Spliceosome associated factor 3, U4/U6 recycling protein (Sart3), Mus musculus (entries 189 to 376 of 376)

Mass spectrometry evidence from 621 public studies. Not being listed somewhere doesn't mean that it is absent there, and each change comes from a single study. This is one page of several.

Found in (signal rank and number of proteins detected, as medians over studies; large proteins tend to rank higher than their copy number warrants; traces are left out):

• cardiac endothelial cells [#1200 of 2100 (1 study)]
• stomach [#2200 of 7700 (3 studies, 1800 to 3300)]
• forepaw [#1500 of 3500 (1 study)]
• cerebellum [#1700 of 4500 (10 studies, middle half 1600 to 1900)]
• lung [#2000 of 6000 (16 studies, middle half 1500 to 2700)]
• colon (Mus musculus with Citrobacter rodentium) [#1800 of 4700 (1 study)]
• hematopoietic progenitor cells [#2100 of 6600 (1 study)]
• ileum [#2000 of 6100 (1 study)]
• CT26 cells [#1200 of 2100 (1 study)]
• NCU10K cells [#1600 of 3600 (1 study)]
• pancreatic cancer organoids [#1900 of 5100 (1 study)]
• lens [#1500 of 3200 (1 study)]
• calvaria [#1800 of 4600 (1 study)]
• pancreas [#2200 of 7000 (3 studies, 970 to 2700)]
• dorsal root ganglion [#2400 of 7900 (3 studies, 2100 to 2600)]
• thoracic aorta [#2400 of 7900 (1 study)]
• distal colon [#2100 of 6000 (1 study)]
• kidney cortex [#1100 of 1800 (1 study)]
• proximal colon [#2100 of 5900 (1 study)]
• LSK hematopoietic stem and progenitor cells [#1100 of 1500 (1 study)]
• kidney [#2100 of 5800 (19 studies, middle half 1600 to 2600)]
• cardiomyocytes [#2100 of 5800 (2 studies)]
• small intestine [#2200 of 6000 (2 studies, 1800 to 2600)]
• blood myeloid cells [#2200 of 6000 (1 study)]
• glomerulus [#2000 of 5100 (4 studies, 1700 to 2800)]
• cecal submucosal edema [#1300 of 2100 (1 study)]
• peritoneal macrophages [#2400 of 6800 (1 study)]
• small intestine epithelium [#1900 of 4200 (2 studies, 1000 to 2800)]
• gastric epithelial cells [#1900 of 4400 (1 study)]
• brain endothelial cells [#1900 of 4300 (5 studies, 1600 to 2400)]
• skeletal muscle [#2200 of 5600 (4 studies, 1700 to 3000)]
• macrophages [#2200 of 5500 (2 studies, 1600 to 2800)]
• sublingual gland [#1800 of 3900 (1 study)]
• Paneth cells [#2000 of 4600 (1 study)]
• abscess interface (Mus musculus with Staphylococcus aureus) [#1400 of 2200 (1 study)]
• monocytic MDSCs [#1300 of 1900 (1 study)]
• Hoxb8-derived macrophages [#2200 of 5100 (2 studies, 2100 to 2300)]
• brain [#2300 of 5800 (32 studies, middle half 1900 to 2600)]
• Paneth cells (Mus musculus with Salmonella enterica) [#2100 of 4600 (1 study)]
• RAW264.7 cells (Mus musculus with Streptococcus suis) [#1600 of 2800 (1 study)]
• gonadal adipose tissue [#2500 of 6400 (1 study)]
• subcutaneous white adipose tissue [#2400 of 6100 (3 studies, 2400 to 3000)]
• osteoclasts [#1800 of 3400 (1 study)]
• splenic red pulp macrophages [#2500 of 6400 (1 study)]
• cerebral cortex [#2400 of 5600 (10 studies, middle half 1500 to 2800)]
• 3T3-L1 adipocytes [#1700 of 3000 (1 study)]
• pericytes [#2200 of 5000 (1 study)]
• primary neurons [#3000 of 9200 (1 study)]
• submandibular gland [#2000 of 3900 (1 study)]
• prefrontal cortex [#2400 of 5600 (4 studies, 1800 to 2900)]
• hippocampus [#2300 of 5100 (24 studies, middle half 2000 to 2800)]
• hippocampal neurons [#2700 of 7300 (2 studies, 2500 to 3000)]
• alveolar macrophages [#2000 of 4000 (1 study)]
• calvarial osteoblasts [#2200 of 4800 (1 study)]
• frontal cortex [#2400 of 5400 (2 studies, 2300 to 2400)]
• Y1 cells [#1900 of 3400 (1 study)]
• left atrium [#2400 of 5300 (2 studies, 2300 to 2500)]
• liver [#2400 of 5400 (59 studies, middle half 1800 to 2700)]
• Hoxb8 progenitor cells [#2300 of 4800 (1 study)]
• bone marrow-derived dendritic cells [#1900 of 3200 (1 study)]
• right atrium [#2500 of 5500 (2 studies)]
• corpus callosum [#2400 of 5100 (2 studies, 2200 to 2600)]
• astrocytes [#2800 of 6800 (2 studies, 2500 to 3100)]
• olfactory bulb [#2000 of 3600 (3 studies, 1700 to 2100)]
• heart [#2300 of 4800 (17 studies, middle half 1300 to 2800)]
• synovial fluid cells [#1900 of 3100 (1 study)]
• cecum [#2300 of 4200 (1 study)]
• hepatoma cells [#3200 of 8600 (1 study)]
• intestinal crypts [#2100 of 3800 (2 studies, 2100 to 2200)]
• nucleus accumbens [#2600 of 5400 (1 study)]
• colon [#2300 of 4400 (8 studies, middle half 2100 to 2800)]
• granulosa cells [#2000 of 3200 (1 study)]
• visceral adipose tissue [#3400 of 8700 (1 study)]
• fetal liver HSPCs [#2200 of 3800 (1 study)]
• cortico-hippocampal neurons [#2300 of 4000 (1 study)]
• aorta [#2500 of 4600 (2 studies, 2300 to 2700)]
• hypothalamus [#2900 of 6200 (6 studies, 1900 to 3400)]
• intestine [#3200 of 7600 (3 studies, 2900 to 3400)]
• subcutaneous adipose tissue [#3500 of 8700 (1 study)]
• circle of Willis [#2500 of 4000 (1 study)]
• Hoxb8-derived neutrophils [#2400 of 3900 (1 study)]
• right ventricle [#2700 of 4900 (2 studies, 2700 to 2800)]
• spinal cord [#2900 of 5400 (2 studies, 2300 to 3600)]
• epididymal white adipose tissue [#3100 of 6200 (3 studies, 2600 to 4000)]
• adipose tissue [#3200 of 6500 (1 study)]
• cultured hippocampal neurons [#2700 of 4400 (1 study)]
• gonadal white adipocytes [#3600 of 7600 (1 study)]
• intestinal epithelial cells [#3500 of 7300 (1 study)]
• left ventricle [#3000 of 4900 (3 studies, 2800 to 3100)]
• brown adipose tissue [#3200 of 5300 (6 studies, 1200 to 3700)]
• kidney tubules [#3400 of 6100 (2 studies, 3000 to 3800)]
• sciatic nerve [#3700 of 7000 (3 studies, 3400 to 4200)]
• cortex [#2900 of 4200 (1 study)]
• Hepa 1-6 cells [#4000 of 7800 (1 study)]
• liver-recruited macrophages [#3100 of 4600 (1 study)]
• soleus muscle [#3400 of 5000 (3 studies, 3100 to 3500)]

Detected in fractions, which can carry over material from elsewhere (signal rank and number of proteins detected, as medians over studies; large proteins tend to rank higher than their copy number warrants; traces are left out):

• early differentiated embryonic stem cells, chromatin [#350 of 4200 (1 study)]
• epiblast stem cells, chromatin [#440 of 4000 (1 study)]
• SCLC cells, extracellular vesicles [#420 of 2300 (1 study)]
• retina, membranes [#580 of 4200 (1 study)]
• embryonic stem cells, chromatin [#550 of 3500 (3 studies, 420 to 800)]
• neocortex, 80S ribosomes [#460 of 2200 (1 study)]
• iKras PDAC cells, RNA-bound proteins (OOPS interface) [#480 of 2200 (1 study)]
• small intestinal epithelial cells, cytosol [#790 of 4900 (1 study)]
• retina outer nuclear layer, outer nuclear layer [#650 of 3200 (1 study)]
• bone marrow, cytoplasm [#980 of 7300 (1 study)]
• stem cells, chromatin [#790 of 4600 (1 study)]
• MH-S cells, extracellular vesicles [#780 of 4300 (1 study)]
• embryonic fibroblasts, chromatin gradient fraction 4 [#530 of 1900 (1 study)]
• mesothelial cells, cytosol [#790 of 4200 (1 study)]
• embryonic stem cells, cytosol [#830 of 3300 (1 study)]
• heart left ventricle, soluble fraction [#1100 of 5500 (1 study)]
• hepatic stellate cells, cytosol [#840 of 3100 (1 study)]
• embryonic stem cells, nucleus [#980 of 4200 (1 study)]
• brain endothelial cells, extracellular vesicles [#1100 of 4900 (1 study)]
• liver, post-nuclear supernatant [#1000 of 3800 (1 study)]
• bone marrow, membranes [#1600 of 8900 (1 study)]
• C2C12 cells, nucleus [#1300 of 5800 (1 study)]
• C2C12 cells, cytoplasm [#1700 of 6900 (1 study)]
• brain microvessels, microvascular fragments [#1900 of 9100 (1 study)]
• liver, cytoplasm [#1900 of 6600 (1 study)]
• small intestinal epithelial cells, membranes [#1900 of 6400 (1 study)]
• cerebral cortex, cytosol [#2200 of 8200 (1 study)]
• striatum, synaptosomes [#2100 of 7800 (1 study)]
• hippocampus, cytosol [#2100 of 7800 (1 study)]

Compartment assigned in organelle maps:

• nucleus [liver]

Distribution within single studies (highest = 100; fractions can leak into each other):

• left atrium 100, right atrium 86, right ventricle 51, left ventricle 40
• spleen 100, thymus 92, lung 3, kidney 2
• microglia 100, cultured microglia 24, BV-2 cells 18
• spleen 100, bone marrow 96, lung 77, brain 66, down to heart 36
• paw skin 100, dorsal root ganglion 12, dorsal spinal cord 7, sciatic nerve 5
• fractions of neural stem cells: cytosol 100, whole 52, nucleus 10
• cerebellum 100, olfactory bulb 70, septum 57, hippocampus 56, down to tectum 45
• fractions of 4T1 cells: small extracellular vesicles 100, large extracellular vesicles 65, 2800 g pellet 39, blebbisomes 26, down to motile vesicles 7

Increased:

• trametinib plus nintedanib (3 days) vs untreated [secreted proteins in concentrated culture supernatant of mouse 9091 pancreatic cancer cells]: 1.9× (n=3)
• trametinib plus nintedanib (7 days) vs untreated [secreted proteins in concentrated culture supernatant of mouse 9091 pancreatic cancer cells]: 2.2× (n=3)
• DSS colitis day 80 vs healthy [decellularized extracellular matrix of colon from mice]: 3.6× (n=5)
• 8 weeks high-fat diet vs 8 weeks regular chow [epididymal visceral white adipose tissue of mice]: 4.2× (n=5)
• 4 weeks high-fat diet then 4 weeks chow vs 8 weeks regular chow [epididymal visceral white adipose tissue of mice]: 2.9× (n=5)
• unilateral ureteral obstruction vs sham operation [kidney of adult mice]: 6.2× (n=5)
• day 21 vs day 7 of osteogenic differentiation [matrix vesicles isolated from extracellular matrix of MC3T3-E1 mouse osteoblast cultures]: 1.3× (n=3)
• valinomycin with oleic acid vs valinomycin alone [mouse NIH-3T3 fibroblasts]: 3.1× (n=3)

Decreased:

• LPS + IL-4 stimulation vs naive [primary B cells from mouse lymph nodes, activated in culture]: 1.5× (n=3)
• LPS and IL-4 (24 h) vs naive [CD19+ B cells sorted from lymph nodes of adult C57BL/6 mice]: 1.5× (n=3)
• anti-CD40 + IL-4 (40 h) vs naive [B cells purified from lymph nodes of adult C57BL/6 mice]: 1.8× (n=3)
• anti-IgM + anti-CD40 (40 h) vs naive [B cells purified from lymph nodes of adult C57BL/6 mice]: 1.6× (n=3)
• anti-IgM + anti-CD40 + IL-4 (40 h) vs naive [B cells purified from lymph nodes of adult C57BL/6 mice]: 1.7× (n=3)
• anti-IgM + IL-4 (40 h) vs naive [B cells purified from lymph nodes of adult C57BL/6 mice]: 1.7× (n=3)
• CD3/CD28 stimulation for 48 h vs not stimulated, Foxk1 knockout [CD8+ T cells from wild-type mice]: 2.4× (n=4)
• CRM12 C. rodentium-attached cells (6 dpi) vs uninfected [EpCAM+ colonic epithelial cells sorted from distal colon of C57BL/6 mice]: 1.4× (n=3)
• 4 weeks vs 1 week of age [kidney of C57BL/6J mice]: 1.6× (n=10)
• IgE and IL-4 vs untreated [cultured primary mouse mast cells]: 1.8× (n=4)
• IL-4 and IL-33 vs untreated [cultured primary mouse mast cells]: 1.5× (n=4)
• IgE, IL-4 and IL-33 vs untreated [cultured primary mouse mast cells]: 1.7× (n=4)
• valinomycin vs vehicle [mouse NIH-3T3 fibroblasts]: 2.3× (n=3)
• beta-cell Vps41 knockout vs floxed control [pancreatic islets of female mice]: 1.5× (n=3)
• activated (CD11a-positive) vs control (CD11a-negative) CD4+ T cells, in wild-type mice [flow-sorted splenic CD4+ T cells from Plasmodium chabaudi-infected mice at day 6 of infection]: 1.8× (n=3)
• activated (CD11a-positive) vs control (CD11a-negative) CD4+ T cells, in P2rx7 knockout mice [flow-sorted splenic CD4+ T cells from Plasmodium chabaudi-infected mice at day 6 of infection]: 2.1× (n=3)

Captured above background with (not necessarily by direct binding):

• UV cross-linked vs non-cross-linked, R6/2 model [RNA-bound peptides from brain cells of 12-week-old wild-type and R6/2 Huntington's disease model mice]: quantified only in HD UV (n=5)
• MECP2 BioID pull-down vs luciferase BioID control [BioID streptavidin pull-downs from cultured mouse cortical neurons]: 2.2× (n=3)
• anti-GR pull-down vs IgG pull-down, in wild-type cells [anti-GR ChIP pull-downs from mouse embryonic fibroblasts]: quantified only in wild-type GR (n=3)
• EdU pulse-chase (2 h) vs DMSO control with 2 h chase [streptavidin pull-downs of EdU-labelled DNA-bound proteins from murine polyomavirus-infected C57 mouse embryonic fibroblasts]: 4× (n=5)
• mTurbo-RBM7 (10 min biotin) vs untagged cells (10 min biotin) [streptavidin pull-downs from mouse embryonic stem cells]: quantified only in RBM7 10 min (n=3)
• HDAC6 pull-down in wild-type vs HDAC6 knockout cells, both unstressed [anti-HDAC6 pull-downs from mouse fibroblast cells]: 4× (n=3)
• biotin-labelled p300 proximity pull-down vs no-biotin control [streptavidin pull-downs from mouse gastruloids expressing a p300 proximity-labelling fusion]: 2.7× (n=3)
• wild-type SFPQ pull-down vs empty vector [co-immunoprecipitations from mouse N2A cells expressing HA-tagged human SFPQ variants or empty vector]: 2.1× (n=4)
• altSFPQ pull-down vs empty vector [co-immunoprecipitations from mouse N2A cells expressing HA-tagged human SFPQ variants or empty vector]: 2× (n=4)
• NLS-truncated SFPQ pull-down vs empty vector [co-immunoprecipitations from mouse N2A cells expressing HA-tagged human SFPQ variants or empty vector]: 2.1× (n=4)
• MCM2-TurboID pull-down vs control [streptavidin pull-downs of biotinylated proteins from S-phase synchronized mouse NIH3T3 cells]: quantified only in MCM2 (n=2)
• POLE3-TurboID pull-down vs control [streptavidin pull-downs of biotinylated proteins from S-phase synchronized mouse NIH3T3 cells]: quantified only in POLE3 (n=2)
• POLE4-TurboID pull-down vs control [streptavidin pull-downs of biotinylated proteins from S-phase synchronized mouse NIH3T3 cells]: quantified only in POLE4 (n=2)
• Biotin-pd7SK pull-down vs scrambled Biotin-scr control [streptavidin pull-downs with biotinylated RNA oligonucleotides from lysate of mouse NSC-34 cells]: 11× (n=3)
• anti-α1 IP vs anti-Gria2/3 control IP [immunoprecipitates from mouse olfactory bulb extract]: 2.3× (n=4)

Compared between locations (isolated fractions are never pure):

• MoVes vs small EVs [extracellular vesicles from mouse 4T1 breast cancer cells]: 13× lower (n=3)
• MoVes vs large EVs [extracellular vesicles from mouse 4T1 breast cancer cells]: 11× lower (n=3)
• isolated brain endothelial cells vs full brain tissue [Mus musculus]: 1.8× higher (n=4)
• cerebellum vs frontal cortex [Mus musculus]: 1.8× higher (n=8)
• dentate gyrus granule cells vs CA pyramidal cells [Mus musculus]: 2.6× higher (n=2)
• dorsal spinal cord vs dorsal root ganglia [Mus musculus]: 1.7× lower (n=6)
• left atrium vs left ventricle [heart tissue of mice]: 2.5× higher (n=3)
• nucleus vs whole cell input [mouse neural stem cells]: 5.2× lower (n=4)
• nucleus vs cytosol [mouse neural stem cells]: 10× lower (n=4)
• outer nuclear layer vs photoreceptor segments, in control mice [Mus musculus]: 1.8× higher (n=6)
• right atrium vs right ventricle [heart tissue of mice]: 1.7× higher (n=3)
• TIS vs parental cell lysate [Mus musculus T-cell blasts]: 5.6× lower (n=3)
• exosomes vs parental cell lysate [Mus musculus T-cell blasts]: 19× lower (n=3)
• TIS vs parental cell lysate [Mus musculus T-cell blasts]: 9.3× lower (n=3)

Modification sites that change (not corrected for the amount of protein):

• S8 phosphorylation (Q9JLI8): 72 h of epiblast-like cell induction vs untreated [mouse embryonic stem cells (E14TG2a) differentiated towards epiblast-like cells]: quantified only in 72 h (n=4)